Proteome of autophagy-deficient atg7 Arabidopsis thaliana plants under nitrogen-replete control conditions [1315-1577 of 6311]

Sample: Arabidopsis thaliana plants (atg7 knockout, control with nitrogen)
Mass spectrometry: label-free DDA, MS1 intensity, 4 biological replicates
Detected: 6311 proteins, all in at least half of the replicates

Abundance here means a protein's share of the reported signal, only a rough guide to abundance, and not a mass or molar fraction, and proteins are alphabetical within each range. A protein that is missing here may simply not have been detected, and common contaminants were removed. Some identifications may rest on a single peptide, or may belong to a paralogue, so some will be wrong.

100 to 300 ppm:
At1g33590 – Leucine-rich repeat (LRR) family protein [AT1G33590]
At2g27680 – At2g27680/F15K20.22 [AT2G27680]
At2g29340 – Tropinone reductase homolog At2g29340 [F4IKM1]
At2g36360 – AT2G36360 protein [AT2G36360]
At2g44310 – (thale cress) hypothetical protein [AT2G44310]
At2g45990 – Ribosomal RNA small subunit methyltransferase G [AT2G45990]
At3g02730 – Thioredoxin F1, chloroplastic [Q9XFH8]
At3g47590 – Alpha/beta-Hydrolases superfamily protein [AT3G47590]
At3g56460 – Enoyl reductase (ER) domain-containing protein [AT3G56460]
At5g11340 – N-terminal acetyltransferase 50 [AT5G11340]
At5g16450 – Putative 4-hydroxy-4-methyl-2-oxoglutarate aldolase 2 [Q9FFE0]
At5g36230 – ARM repeat superfamily protein [AT5G36230]
clpP1 – Chloroplastic ATP-dependent Clp protease proteolytic subunit 1 [P56772]
CLPR1 – ATP-dependent Clp protease proteolytic subunit-related protein 1, chloroplastic [Q9XJ35]
CLPR4 – ATP-dependent Clp protease proteolytic subunit-related protein 4, chloroplastic [Q8LB10]
DAPB1 – 4-hydroxy-tetrahydrodipicolinate reductase 1, chloroplastic [O80574]
DCD – Bifunctional D-cysteine desulfhydrase/1-aminocyclopropane-1-carboxylate deaminase, mitochondrial [F4HYF3]
DHS1 – Phospho-2-dehydro-3-deoxyheptonate aldolase 1, chloroplastic [P29976]
DJ1E – DJ-1 protein homolog E [Q9ZV19]
FYPP3 – Phytochrome-associated serine/threonine-protein phosphatase 3 [Q9LHE7]
GWD3 – Phosphoglucan, water dikinase, chloroplastic [Q6ZY51]
HEXO1 – Beta-hexosaminidase 1 [A7WM73]
KDSA1 – 2-dehydro-3-deoxyphosphooctonate aldolase 1 [Q9AV97]
NAD7 – NADH dehydrogenase [ubiquinone] iron-sulfur protein 2 [P93306]
NTRC – NADPH-dependent thioredoxin reductase 3 [O22229]
OPR3 – 12-oxophytodienoate reductase 3 [Q9FUP0]
PBD2 – Proteasome subunit beta type-2-B [O24633]
psbA – Photosystem II protein D1 [P83755]
RAF1.1 – Rubisco accumulation factor 1.1, chloroplastic [Q9LKR8]
RPL18B – Large ribosomal subunit protein eL18y [P42791]
SMT1 – Cycloartenol-C-24-methyltransferase [Q9LM02]
SOT17 – Cytosolic sulfotransferase 17 [Q9FZ80]
TOL1 – TOM1-like protein 1 [Q9LFL3]
TOPP2 – Serine/threonine-protein phosphatase PP1 isozyme 2 [P48482]
UGD3 – UDP-glucose 6-dehydrogenase 3 [Q9LF33]
UVR8 – Ultraviolet-B receptor UVR8 [Q9FN03]
XTH4 – Xyloglucan endotransglucosylase/hydrolase protein 4 [Q39099]
YMF19 – ATP synthase protein YMF19 [P93303]

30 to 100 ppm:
4CL1 – 4-coumarate--CoA ligase 1 [Q42524]
4CLL7 – 4-coumarate--CoA ligase-like 7 [Q9M0X9]
AAE7 – Acetate/butyrate--CoA ligase AAE7, peroxisomal [Q8VZF1]
ABCF4 – ABC transporter F family member 4 [Q9M1H3]
ACLB-2 – ATP-citrate synthase beta chain protein 2 [Q9FGX1]
AIR12 – Auxin-induced in root cultures protein 12 [Q94BT2]
AKR4C10 – Aldo-keto reductase family 4 member C10 [Q84TF0]
ANN4 – Annexin D4 [Q9ZVJ6]
At1g02080 – Uncharacterized protein At1g02080 [AT1G02080]
At1g05350 – Ubiquitin-like modifier-activating enzyme 5 [O23034]
At1g06550 – 3-hydroxyisobutyryl-CoA hydrolase-like protein 5 [Q9SHJ8]
At1g06900 – Nardilysin-like [F4HNU6]
At1g07660 – Histone H4 [P59259]
At1g08110 – Lactoylglutathione lyase [Q8H0V3]
At1g17220 – Translation initiation factor IF-2, chloroplastic [Q9SHI1]
At1g19130 – RmlC-like jelly roll fold protein [AT1G19130]
At1g23130 – At1g23130/T26J12_10 [AT1G23130]
At1g50380 – Prolyl endopeptidase [AT1G50380]
AT1G54090.1 – exocyst subunit exo70 family protein D2
At1g56580 – SMALLER WITH VARIABLE BRANCHES [AT1G56580]
At1g62640 – Beta-ketoacyl-[acyl-carrier-protein] synthase III, chloroplastic [P49243]
At1g64490 – (thale cress) hypothetical protein [AT1G64490]
AT1G65540.3 – leucine zipper-EF-hand-containing transmembrane protein 2
At1g66070 – Eukaryotic translation initiation factor 3 subunit J [AT1G66070]
At1g66800 – NAD(P)-binding Rossmann-fold superfamily protein [AT1G66800]
At1g70570 – Anthranilate phosphoribosyltransferase [AT1G70570]
At1g77330 – 1-aminocyclopropane-1-carboxylate oxidase 5 [Q0WPW4]
At2g04520 – Eukaryotic translation initiation factor 4C [AT2G04520]
At2g13440 – Glucose-inhibited division family A protein [AT2G13440]
At2g17340 – Damage-control phosphatase At2g17340 [Q949P3]
At2g21530 – At2g21530 [AT2G21530]
At2g24580 – Probable sarcosine oxidase [Q9SJA7]
At2g26230 – Uricase [O04420]
At2g27730 – Uncharacterized protein At2g27730, mitochondrial [Q9ZUX4]
At2g35010 – Thioredoxin O1, mitochondrial [O64764]
At2g47640 – Small nuclear ribonucleoprotein Sm D2 [AT2G47640]
At3g01520 – Universal stress protein A-like protein [Q8LGG8]
At3g15020 – Malate dehydrogenase 2, mitochondrial [Q9LKA3]
At3g19010 – Fe2OG dioxygenase domain-containing protein [AT3G19010]
At3g20790 – NAD(P)-binding Rossmann-fold superfamily protein [AT3G20790]
At3g20820 – Leucine-rich repeat-containing N-terminal plant-type domain-containing protein [AT3G20820]
At3g26720 – Alpha-mannosidase At3g26720 [P94078]
AT3G28290.1
At3g47110 – Putative receptor-like protein kinase At3g47110 [Q9SD62]
At3g51000 – soluble epoxide hydrolase [AT3G51000]
AT3G52500.1
At3g53560 – Uncharacterized protein [AT3G53560]
At3g62360 – Uncharacterized protein At3g62360 [AT3G62360]
At3g63540 – Thylakoid lumenal 19 kDa protein, chloroplastic [P82658]
AT4G00860.1 – Arabidopsis thaliana ozone-induced protein 1
At4g08520 – Coatomer subunit zeta-3 [Q8H1F4]
At4g17830 – Acetylornithine deacetylase [Q9C5C4]
At4g18440 – Adenylosuccinate lyase [AT4G18440]
At4g20440 – small nuclear ribonucleoprotein associated protein B [AT4G20440]
AT4G22010.1 – SKU5 similar 4
At4g33640 – Costars family protein At4g33640 [Q8LBN7]
At4g36195 – Prolyl carboxypeptidase like protein [AT4G36195]
At5g09620 – Octicosapeptide/Phox/Bem1p family protein [AT5G09620]
At5g11560 – ER membrane protein complex subunit 1 [AT5G11560]
At5g13560 – At5g13560 [AT5G13560]
At5g13850 – Nascent polypeptide-associated complex subunit alpha-like protein 3 [Q6ICZ8]
At5g19860 – Uncharacterized protein [AT5G19860]
AT5G26260.1
At5g39410 – Probable mitochondrial saccharopine dehydrogenase-like oxidoreductase At5g39410 [Q8LGI2]
At5g39570 – Uncharacterized protein At5g39570 [Q9FKA5]
AT5G43960.1
AT5G47020.1
At5g64460 – Phosphoglycerate mutase-like protein 1 [Q9FGF0]
At5g65750 – 2-oxoglutarate dehydrogenase, E1 component [AT5G65750]
ATS1 – Glycerol-3-phosphate acyltransferase, chloroplastic [Q43307]
AXS1 – UDP-D-apiose/UDP-D-xylose synthase 1 [Q9ZUY6]
BAM3 – Beta-amylase 3, chloroplastic [O23553]
BCCP2 – Biotin carboxyl carrier protein of acetyl-CoA carboxylase 2, chloroplastic [Q9LLC1]
BGLU16 – Beta-glucosidase 16 [Q9M1D0]
BGLU26 – Beta-glucosidase 26, peroxisomal [O64883]
BOB1 – Protein BOBBER 1 [Q9LV09]
BSL1 – Serine/threonine-protein phosphatase BSL1 [Q8L7U5]
CAD1 – Probable cinnamyl alcohol dehydrogenase 1 [Q9CAI3]
CBF5 – H/ACA ribonucleoprotein complex subunit 4 [Q9LD90]
CCR1 – Cinnamoyl-CoA reductase 1 [Q9S9N9]
CDA1 – Cytidine deaminase 1 [O65896]
CLC2 – Clathrin light chain 2 [O04209]
CLMP1 – Protein CLMP1 [O48802]
CSN3 – COP9 signalosome complex subunit 3 [Q8W575]
CSN4 – COP9 signalosome complex subunit 4 [Q8L5U0]
CXE5 – Probable carboxylesterase 5 [Q9FX94]
CYP19-4 – Peptidyl-prolyl cis-trans isomerase CYP19-4 [Q8LDP4]
CYP83B1 – Cytochrome P450 83B1 [O65782]
CYSD1 – Bifunctional L-3-cyanoalanine synthase/cysteine synthase D1 [Q9S6Z7]
CYTB5-D – Cytochrome B5 isoform D [Q9ZWT2]
DAAT – D-amino-acid transaminase, chloroplastic [Q8L493]
DDB1A – DNA damage-binding protein 1a [Q9M0V3]
DJ1F – DJ-1 protein homolog F [Q9M1G8]
DRP1C – Phragmoplastin DRP1C [Q8LF21]
DRT102 – DNA damage-repair/toleration protein DRT102 [Q05212]
DSK2A – Ubiquitin domain-containing protein DSK2a [Q9SII9]
EBM – Mannosylglycoprotein endo-beta-mannosidase [Q75W54]
ECR – Very-long-chain enoyl-CoA reductase [Q9M2U2]
EMB2247 – Valine--tRNA ligase, chloroplastic/mitochondrial 2 [F4KE63]
ENODL14 – Early nodulin-like protein 14 [Q9SK27]
ENODL15 – Early nodulin-like protein 15 [Q9SZ51]
EPSIN1 – Clathrin interactor EPSIN 1 [Q8VY07]
FAH – Fumarylacetoacetase [Q8RW90]
FD3 – Ferredoxin-3, chloroplastic [Q9ZQG8]
FKBP12 – Peptidyl-prolyl cis-trans isomerase FKBP12 [Q8LGG0]
FKBP15-1 – Peptidyl-prolyl cis-trans isomerase FKBP15-1 [Q38935]
FLA7 – Fasciclin-like arabinogalactan protein 7 [Q9SJ81]
FTSZ2-1 – Cell division protein FtsZ homolog 2-1, chloroplastic [O82533]
GAMMACA3 – Gamma carbonic anhydrase 3, mitochondrial [Q94AU7]
GDPDL4 – Glycerophosphodiester phosphodiesterase GDPDL4 [Q9FJ62]
GET3A – ATPase GET3A [Q949M9]
GH3.17 – Indole-3-acetic acid-amido synthetase GH3.17 [Q9FZ87]
GLCNAC1PUT1 – UDP-N-acetylglucosamine diphosphorylase 1 [Q940S3]
GRXS15 – Monothiol glutaredoxin-S15, mitochondrial [Q8LBK6]
GRXS17 – Monothiol glutaredoxin-S17 [Q9ZPH2]
GSTT1 – Glutathione S-transferase T1 [Q9ZRT5]
HDT2 – Histone deacetylase HDT2 [Q56WH4]
HIR3 – Hypersensitive-induced response protein 3 [Q9SRH6]
HSBP – Heat shock factor-binding protein [Q8GW48]
HSP70-15 – Heat shock 70 kDa protein 15 [F4HQD4]
HSP70-16 – Heat shock 70 kDa protein 16 [Q9SAB1]
HSP70-2 – Heat shock 70 kDa protein 2 [P22954]
HSP70-4 – Heat shock 70 kDa protein 4 [Q9LHA8]
IMPA4 – Importin subunit alpha-4 [O80480]
ITPK1 – Inositol-tetrakisphosphate 1-kinase 1 [Q9SBA5]
IVD – Isovaleryl-CoA dehydrogenase, mitochondrial [Q9SWG0]
LHCA2 – Photosystem I chlorophyll a/b-binding protein 2, chloroplastic [Q9SYW8]
LHCA4 – Chlorophyll a-b binding protein 4, chloroplastic [P27521]
LHCB3 – Chlorophyll a-b binding protein 3, chloroplastic [Q9S7M0]
LKR/SDH – Alpha-aminoadipic semialdehyde synthase [Q9SMZ4]
LON1 – Lon protease homolog 1, mitochondrial [P93655]
LTP1 – Non-specific lipid-transfer protein 1 [Q42589]
MAM3 – Methylthioalkylmalate synthase 3, chloroplastic [Q9FN52]
MAP70.1 – Microtubule-associated protein 70-1 [Q9C9X0]
MDH2 – Malate dehydrogenase 2, cytoplasmic [P57106]
MEE4 – NADH dehydrogenase [ubiquinone] 1 alpha subcomplex subunit 13-A [Q8RWA7]
Mge2 – GrpE protein homolog 2, mitochondrial [Q8LB47]
MORF8 – Multiple organellar RNA editing factor 8, chloroplastic/mitochondrial [Q9LKA5]
MPK6 – Mitogen-activated protein kinase 6 [Q39026]
MRSA2 – Peptide methionine sulfoxide reductase A2 [Q9LY15]
MSR4 – Peptide methionine sulfoxide reductase A4, chloroplastic [P54150]
MTN1 – 5'-methylthioadenosine nucleosidase [Q9T0I8]
NAA25 – N-terminal acetyltransferase B complex auxiliary subunit NAA25 [F4KEY9]
NAD9 – NADH dehydrogenase [ubiquinone] iron-sulfur protein 3 [Q95748]
NADP-ME4 – NADP-dependent malic enzyme 4, chloroplastic [Q9CA83]
NAP1;3 – Nucleosome assembly protein 1;3 [Q94K07]
ORP3C – Oxysterol-binding protein-related protein 3C [Q93Y40]
OSCA3.1 – Hyperosmolality-gated Ca2+ permeable channel 3.1 [Q9C8G5]
OTU2 – OVARIAN TUMOR DOMAIN-containing deubiquitinating enzyme 2 [Q9LPT6]
OVA2 – Isoleucine--tRNA ligase, chloroplastic/mitochondrial [Q8RXK8]
P5CSB – Delta-1-pyrroline-5-carboxylate synthase B [P54888]
PAL3 – Phenylalanine ammonia-lyase 3 [P45725]
PANK2 – Pantothenate kinase 2 [Q8L5Y9]
PAT – Bifunctional aspartate aminotransferase and glutamate/aspartate-prephenate aminotransferase [Q9SIE1]
PATL4 – Patellin-4 [Q94C59]
PER12 – Peroxidase 12 [Q96520]
PER44 – Peroxidase 44 [Q93V93]
PER57 – Peroxidase 57 [Q43729]
petC – Cytochrome b6-f complex iron-sulfur subunit, chloroplastic [Q9ZR03]
petD – Cytochrome b6-f complex subunit 4 [P56774]
PHOS34 – Universal stress protein PHOS34 [Q8L4N1]
PIN1 – Peptidyl-prolyl cis-trans isomerase Pin1 [Q9SL42]
PIP – Proline iminopeptidase [P93732]
PP2AA2 – Serine/threonine-protein phosphatase 2A 65 kDa regulatory subunit A beta isoform [Q38950]
PPD6 – PsbP domain-containing protein 6, chloroplastic [Q9LXX5]
PPI1 – Proton pump-interactor 1 [O23144]
PRS4 – Ribose-phosphate pyrophosphokinase 4 [Q680A5]
psaA – Photosystem I P700 chlorophyll a apoprotein A1 [P56766]
psaC – Photosystem I iron-sulfur center [P62090]
PSAT2 – Phosphoserine aminotransferase 2, chloroplastic [Q9SHP0]
PTP1 – Protein-tyrosine-phosphatase PTP1 [O82656]
PUR2 – Phosphoribosylamine--glycine ligase, chloroplastic [P52420]
PUR7 – Phosphoribosylaminoimidazole-succinocarboxamide synthase, chloroplastic [P38025]
PVA11 – Vesicle-associated protein 1-1 [Q8VZ95]
PYD3 – Beta-ureidopropionase [Q8H183]
QPT – Nicotinate-nucleotide pyrophosphorylase [carboxylating], chloroplastic [Q9ZU32]
RABG3F – Ras-related protein RABG3f [Q9LS94]
RABH1B – Ras-related protein RABH1b [O80501]
RCCR – Red chlorophyll catabolite reductase, chloroplastic [Q8LDU4]
REC2 – Protein REDUCED CHLOROPLAST COVERAGE 2 [F4JKH6]
RER4 – Protein RETICULATA-RELATED 4, chloroplastic [Q94CJ5]
RFNR2 – Ferredoxin--NADP reductase, root isozyme 2, chloroplastic [Q9S9P8]
RPL13D – Large ribosomal subunit protein eL13x [Q9FF90]
RPL28 – Large ribosomal subunit protein bL28c [O22795]
RPL7D – Large ribosomal subunit protein uL30w [Q9LHP1]
RPL8C – Large ribosomal subunit protein uL2x [Q42064]
RPP1B – Large ribosomal subunit protein P1z [O23095]
RPS21B – Small ribosomal subunit protein eS21z [Q9M337]
RPS28C – Small ribosomal subunit protein eS28x [P34789]
RPS6 – Small ribosomal subunit protein bS6c [Q8VY91]
RTNLB1 – Reticulon-like protein B1 [Q9SUR3]
S-ACP-DES5 – Stearoyl-[acyl-carrier-protein] 9-desaturase 5, chloroplastic [Q9M879]
SAD2 – Importin beta-like SAD2 [F4IRR2]
SBE2.2 – 1,4-alpha-glucan-branching enzyme 2-2, chloroplastic/amyloplastic [Q9LZS3]
SBP3 – Selenium-binding protein 3 [Q9LK38]
SBT1.4 – Subtilisin-like protease SBT1.4 [Q9LVJ1]
SBT1.8 – Subtilisin-like protease SBT1.8 [Q9ZUF6]
SCD2 – Coiled-coil domain-containing protein SCD2 [Q8RWD5]
SDH6 – Succinate dehydrogenase subunit 6, mitochondrial [Q941A6]
SEC13A – Protein transport protein SEC13 homolog A [Q9SRI1]
SLY1 – SEC1 family transport protein SLY1 [Q9SL48]
SRP-54C – Signal recognition particle subunit SRP54 3 [P49967]
SS1 – Starch synthase 1, chloroplastic/amyloplastic [Q9FNF2]
STR18 – Thiosulfate sulfurtransferase 18 [Q9FKW8]
SUFE1 – SufE-like protein 1, chloroplastic/mitochondrial [Q84W65]
SYT1 – Synaptotagmin-1 [Q9SKR2]
TIM9 – Mitochondrial import inner membrane translocase subunit TIM9 [Q9XGX9]
TIP1-1 – Aquaporin TIP1-1 [P25818]
TKL-2 – Transketolase-2, chloroplastic [F4IW47]
TMN9 – Transmembrane 9 superfamily member 9 [Q9C5N2]
TOC159 – Translocase of chloroplast 159, chloroplastic [O81283]
UBP12 – Ubiquitin C-terminal hydrolase 12 [Q9FPT1]
UCR1-2 – Cytochrome b-c1 complex subunit Rieske-2, mitochondrial [Q9LYR2]
UCRQ-1 – Cytochrome b-c1 complex subunit 8-1, mitochondrial [Q9SG91]
UGE2 – UDP-glucose 4-epimerase 2 [Q9T0A7]
UGT72B1 – UDP-glycosyltransferase 72B1 [Q9M156]
UGT74D1 – UDP-glycosyltransferase 74D1 [Q9SKC5]
UGT74F2 – UDP-glycosyltransferase 74F2 [O22822]
UGT78D1 – Flavonol-3-O-rhamnosyltransferase [Q9S9P6]
UGT85A2 – UDP-glycosyltransferase 85A2 [Q9ZWJ3]
VAMP722 – Vesicle-associated membrane protein 722 [P47192]
VHA-d1 – V-type proton ATPase subunit d1 [Q9LJI5]
VIP1 – Inositol hexakisphosphate and diphosphoinositol-pentakisphosphate kinase VIP1 [F4J8C6]
VPS29 – Vacuolar protein sorting-associated protein 29 [Q9STT2]
VTE3 – 2-methyl-6-phytyl-1,4-hydroquinone methyltransferase, chloroplastic [Q9LY74]